Title: Human HEK293T lysate proteins captured by histone H1.2 ubiquitylated at lysine 64 compared with unmodified H1.2

Lysine 64 lies in the globular domain of histone H1.2, the part that contacts the nucleosome dyad. Recombinant human H1.2 was mono-ubiquitylated at this lysine through a non-cleavable triazole linkage made by click chemistry. Tagged H1.2 with and without this modification were each used as bait in pull-downs from HEK293T cell lysate.

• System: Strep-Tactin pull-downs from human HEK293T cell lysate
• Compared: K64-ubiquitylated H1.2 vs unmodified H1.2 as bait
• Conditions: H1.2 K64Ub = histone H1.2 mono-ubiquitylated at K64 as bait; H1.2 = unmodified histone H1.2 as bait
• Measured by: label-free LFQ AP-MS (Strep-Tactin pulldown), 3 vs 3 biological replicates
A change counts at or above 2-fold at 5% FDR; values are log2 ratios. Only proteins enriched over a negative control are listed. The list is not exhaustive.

Of 1684 proteins compared, 130 were higher and 72 lower in “H1.2 K64Ub” than in “H1.2”.

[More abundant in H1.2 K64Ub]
• HECTD1 [Q9ULT8]; +10.3, 3/3 agree
• USP15 [Q9Y4E8]; +9.5, 3/3 agree
• USP24 [Q9UPU5]; +7.8, 3/3 agree
• BABAM2 [Q9NXR7]; +7.2, 3/3 agree
• BABAM1 [Q9NWV8]; +6.7, 3/3 agree
• ARIH1 [Q9Y4X5]; +6.5, 3/3 agree
• BRCC3 [P46736]; +6.5, 3/3 agree
• UCHL5 [Q9Y5K5]; +6.2, 3/3 agree
• NISCH [Q9Y2I1]; +6.2, 3/3 agree
• RAD18 [Q9NS91]; +5.7, 3/3 agree
• RAD23B [P54727]; +5.2, 3/3 agree
• GYS1 [P13807]; +4.8, 3/3 agree
• WASHC4 [Q2M389]; +4.5, 3/3 agree
• SIRT1 [Q96EB6]; +4.3, 3/3 agree
• ZZEF1 [O43149]; +4.2, 3/3 agree
• NCS1 [P62166]; +4.1, 3/3 agree
• VCP [P55072]; +4.0, 3/3 agree
• USP34 [Q70CQ2]; +3.9, 3/3 agree
• KCMF1 [Q9P0J7]; +3.9, 3/3 agree
• USP7 [Q93009]; +3.8, 3/3 agree
• SQSTM1 [Q13501]; +3.7, 3/3 agree
• USP5 [P45974]; +3.6, 3/3 agree
• RNF126 [Q9BV68]; +3.6, 3/3 agree
• HUWE1 [Q7Z6Z7]; +3.4, 3/3 agree
• PSMD6 [Q15008]; +3.3, 3/3 agree
• USP4 [Q13107]; +3.3, 3/3 agree
• UBR5 [O95071]; +3.1, 3/3 agree
• UBR4 [Q5T4S7]; +2.9, 3/3 agree
• USP9X [Q93008]; +2.9, 3/3 agree
• OLA1 [Q9NTK5]; +2.9, 3/3 agree
• COPS7A [Q9UBW8]; +2.8, 3/3 agree
• GPS1 [Q13098]; +2.8, 3/3 agree
• CUL1 [Q13616]; +2.7, 3/3 agree
• PPP6C [O00743]; +2.7, 3/3 agree
• CUL4B [Q13620]; +2.6, 3/3 agree
• HTRA2 [O43464]; +2.6, 3/3 agree
• TUBA1A/TUBA3E [Q71U36]; +2.5, 3/3 agree
• IPO5 [O00410]; +2.5, 3/3 agree
• USP9Y [O00507]; +2.5, 3/3 agree
• GLUD1/GLUD2 [P00367]; +2.5, 3/3 agree
• ATP5F1C [P36542]; +2.4, 3/3 agree
• TUBB4B [P68371]; +2.4, 3/3 agree
• CUL4A [Q13619]; +2.4, 3/3 agree
• LSM6 [P62312]; +2.4, 3/3 agree
• TUBB [P07437]; +2.2, 3/3 agree
• TUBA1B [P68363]; +2.2, 3/3 agree
• PSMD14 [O00487]; +2.2, 3/3 agree
• PPIH [O43447]; +2.2, 3/3 agree
• GET3 [O43681]; +2.2, 3/3 agree
• LSM8 [O95777]; +2.2, 3/3 agree
• PRPF4 [O43172]; +2.2, 3/3 agree
• DNAJA2 [O60884]; +2.2, 3/3 agree
• PSMC2 [P35998]; +2.1, 3/3 agree
• ANAPC2 [Q9UJX6]; +2.1, 3/3 agree
• RAB7A [P51149]; +2.1, 3/3 agree
• HEXIM1 [O94992]; +2.1, 3/3 agree
• PSMD13 [Q9UNM6]; +2.1, 3/3 agree
• UBE2O [Q9C0C9]; +2.1, 3/3 agree
• GCDH [Q92947]; +2.1, 3/3 agree
• PRPF3 [O43395]; +2.1, 3/3 agree
• TUBB6 [Q9BUF5]; +2.1, 3/3 agree
• COPS2 [P61201]; +2.1, 3/3 agree
• TUBB4A [P04350]; +2.0, 3/3 agree
• DNAJA1 [P31689]; +2.0, 3/3 agree
• PSMD2 [Q13200]; +2.0, 3/3 agree
• CDC16 [Q13042]; +2.0, 3/3 agree
• GEMIN4 [P57678]; +2.0, 3/3 agree
• PSMC6 [P62333]; +1.9, 3/3 agree
• ARMC8 [Q8IUR7]; +1.9, 3/3 agree
• COPS8 [Q99627]; +1.9, 3/3 agree
• ADRM1 [Q16186]; +1.9, 3/3 agree
• COPS6 [Q7L5N1]; +1.9, 3/3 agree
• TUBB2B [Q9BVA1]; +1.9, 3/3 agree
• COPS4 [Q9BT78]; +1.9, 3/3 agree
• COPS5 [Q92905]; +1.9, 3/3 agree
• CCNT2 [O60583]; +1.9, 3/3 agree
• PSMD12 [O00232]; +1.8, 3/3 agree
• PSMC5 [P62195]; +1.8, 3/3 agree
• TUBB8 [Q3ZCM7]; +1.7, 3/3 agree
• SUMO1 [P63165]; +1.7, 3/3 agree
• PSMD3 [O43242]; +1.7, 3/3 agree
• COPS7B [Q9H9Q2]; +1.7, 3/3 agree
• PSMC4 [P43686]; +1.7, 3/3 agree
• LSM7 [Q9UK45]; +1.6, 3/3 agree
• LSM2 [Q9Y333]; +1.6, 3/3 agree
• PSMD1 [Q99460]; +1.6, 3/3 agree
• PSMD4 [P55036]; +1.6, 3/3 agree
• ACADSB [P45954]; +1.6, 3/3 agree
• SART3 [Q15020]; +1.6, 3/3 agree
• PSMD7 [P51665]; +1.6, 3/3 agree
• ANAPC11 [Q9NYG5]; +1.5, 3/3 agree
• ANAPC7 [Q9UJX3]; +1.5, 3/3 agree
• ANAPC4 [Q9UJX5]; +1.5, 3/3 agree
• RAN [P62826]; +1.5, 3/3 agree
• PEX19/DCAF8 [P40855]; +1.5, 3/3 agree
• CDC27 [P30260]; +1.5, 3/3 agree
• ANAPC1 [Q9H1A4]; +1.5, 3/3 agree
• ANAPC5 [Q9UJX4]; +1.5, 3/3 agree
• PSMD8 [P48556]; +1.5, 3/3 agree
• CDC23 [Q9UJX2]; +1.5, 3/3 agree
• PSMD11 [O00231]; +1.5, 3/3 agree
• DNAJA3 [Q96EY1]; +1.4, 3/3 agree
• PSMC3 [P17980]; +1.4, 3/3 agree
• PSMC1 [P62191]; +1.4, 3/3 agree
• HADHB [P55084]; +1.4, 3/3 agree
• UBR2 [Q8IWV8]; +1.4, 3/3 agree
• VIRMA [Q69YN4]; +1.4, 3/3 agree
• ANAPC10 [Q9UM13]; +1.4, 3/3 agree
• ANAPC16 [Q96DE5]; +1.4, 3/3 agree
• PPM1G [O15355]; +1.4, 3/3 agree
• VDAC1 [P21796]; +1.4, 3/3 agree
• TMCO6 [Q96DC7]; +1.4, 3/3 agree
• TAF2 [Q6P1X5]; +1.4, 3/3 agree
• CDC26 [Q8NHZ8]; +1.4, 3/3 agree
• SNU13 [P55769]; +1.3, 3/3 agree
• ANAPC13 [Q9BS18]; +1.3, 3/3 agree
• UBQLN4 [Q9NRR5]; +1.3, 3/3 agree
• PSMA3 [P25788]; +1.3, 3/3 agree
• MDN1 [Q9NU22]; +1.3, 3/3 agree
• TIMM8B [Q9Y5J9]; +1.3, 3/3 agree
• KPNA2 [P52292]; +1.2, 3/3 agree
• CSE1L [P55060]; +1.2, 3/3 agree
• FBL [P22087]; +1.2, 3/3 agree
• HADHA [P40939]; +1.1, 3/3 agree
• ABHD10 [Q9NUJ1]; +1.1, 3/3 agree
• MYO1C [O00159]; +1.0, 3/3 agree

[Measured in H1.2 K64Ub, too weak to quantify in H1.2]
• WRNIP1 [Q96S55]; 3/3 replicates
• DCUN1D1 [Q96GG9]; 3/3 replicates
• GID4 [Q8IVV7]; 3/3 replicates
• USP16 [Q9Y5T5]; 3/3 replicates

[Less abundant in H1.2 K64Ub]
• SEPSECS [Q9HD40]; -7.1, 3/3 agree
• RPRD2 [Q5VT52]; -5.8, 3/3 agree
• TOM1L2 [Q6ZVM7]; -5.4, 3/3 agree
• IWS1 [Q96ST2]; -4.6, 3/3 agree
• RPRD1B [Q9NQG5]; -4.2, 3/3 agree
• HDGFL2 [Q7Z4V5]; -4.2, 2/2 agree
• RECQL5 [O94762]; -4.1, 3/3 agree
• CTR9 [Q6PD62]; -3.9, 3/3 agree
• CDC73 [Q6P1J9]; -3.8, 3/3 agree
• PAF1 [Q8N7H5]; -3.7, 3/3 agree
• RPRD1A [Q96P16]; -3.7, 3/3 agree
• SAP30BP [Q9UHR5]; -3.5, 3/3 agree
• UTP15 [Q8TED0]; -3.4, 3/3 agree
• LEO1 [Q8WVC0]; -3.0, 3/3 agree
• SKIC8 [Q9GZS3]; -2.9, 3/3 agree
• CCNL2 [Q96S94]; -2.8, 3/3 agree
• CCNL1 [Q9UK58]; -2.7, 3/3 agree
• RRP9 [O43818]; -2.6, 3/3 agree
• RPS7 [P62081]; -2.5, 3/3 agree
• ZRANB2 [O95218]; -2.5, 3/3 agree
• WDR43 [Q15061]; -2.5, 3/3 agree
• SUPT6H [Q7KZ85]; -2.4, 3/3 agree
• CWC27 [Q6UX04]; -2.4, 3/3 agree
• IPO7 [O95373]; -2.3, 3/3 agree
• NPM1 [P06748]; -2.2, 3/3 agree
• NPM3 [O75607]; -2.2, 3/3 agree
• NCL [P19338]; -2.0, 3/3 agree
• MRPS12 [O15235]; -2.0, 3/3 agree
• MRPL54 [Q6P161]; -1.9, 3/3 agree
• ITPRID2 [P28290]; -1.9, 2/2 agree
• MIEF1 [L0R8F8]; -1.8, 3/3 agree
• NOL11 [Q9H8H0]; -1.8, 3/3 agree
• MRPL14 [Q6P1L8]; -1.8, 3/3 agree
• NOLC1 [Q14978]; -1.7, 3/3 agree
• CHCHD1 [Q96BP2]; -1.7, 3/3 agree
• SRSF6 [Q13247]; -1.6, 3/3 agree
• ANP32B [Q92688]; -1.6, 3/3 agree
• EIF4A3 [P38919]; -1.6, 3/3 agree
• HTATSF1 [O43719]; -1.5, 3/3 agree
• POLR2D [O15514]; -1.5, 3/3 agree
• INTS9 [Q9NV88]; -1.5, 3/3 agree
• INTS13 [Q9NVM9]; -1.5, 3/3 agree
• CENPB [P07199]; -1.5, 3/3 agree
• METTL17 [Q9H7H0]; -1.5, 3/3 agree
• POLR2I [P36954]; -1.4, 3/3 agree
• SET [Q01105]; -1.4, 3/3 agree
• CDK11B [P21127]; -1.4, 3/3 agree
• POLR2J/POLR2J3/POLR2J2 [P52435]; -1.3, 3/3 agree
• MRPL46 [Q9H2W6]; -1.3, 3/3 agree
• SUPT16H [Q9Y5B9]; -1.3, 3/3 agree
• MRPL52 [Q86TS9]; -1.3, 3/3 agree
• RBM25 [P49756]; -1.3, 3/3 agree
• MRPL10 [Q7Z7H8]; -1.3, 3/3 agree
• SRRT [Q9BXP5]; -1.2, 3/3 agree
• MRPL57 [Q9BQC6]; -1.2, 3/3 agree
• UBA1 [P22314]; -1.2, 3/3 agree
• MRPS31 [Q92665]; -1.2, 3/3 agree
• MRPL55 [Q7Z7F7]; -1.2, 3/3 agree
• MRPS18C [Q9Y3D5]; -1.2, 3/3 agree
• FTH1 [P02794]; -1.2, 3/3 agree
• MRPS35 [P82673]; -1.2, 3/3 agree
• METTL15 [A6NJ78]; -1.1, 3/3 agree
• SENP3 [Q9H4L4]; -1.1, 3/3 agree
• MRPS10 [P82664]; -1.1, 3/3 agree
• INTS7 [Q9NVH2]; -1.1, 3/3 agree
• PRPF38A [Q8NAV1]; -1.1, 3/3 agree
• INTS2 [Q9H0H0]; -1.1, 3/3 agree
• POLR2A [P24928]; -1.1, 3/3 agree
• MRPL50 [Q8N5N7]; -1.1, 3/3 agree
• DCAF1 [Q9Y4B6]; -1.1, 3/3 agree
• MRPL12 [P52815]; -1.0, 3/3 agree
• INTS5 [Q6P9B9]; -1.0, 3/3 agree

With the K64-modified bait, deubiquitylases (USP15, USP24, UCHL5, USP7, USP4, USP5), BRISC/BRCA1-A subunits and several E3 ligases are gained, as is the deacetylase SIRT1. Many nuclear H1 partners are recovered less well, including the PAF1 complex, RPRD proteins, IWS1 and SPT6. The modified bait itself was recovered at a lower level than unmodified H1.2, which may contribute to the reduced recovery of its usual nuclear partners.